# Felis catus Triokinase/FMN cyclase (TKFC)

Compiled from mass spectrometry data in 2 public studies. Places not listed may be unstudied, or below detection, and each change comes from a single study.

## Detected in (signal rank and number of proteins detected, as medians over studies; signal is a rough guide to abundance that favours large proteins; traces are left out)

• renal medulla — #260 of 2400 (1 study)
• renal cortex — #350 of 2600 (1 study)
• oocytes — #1600 of 3200 (1 study)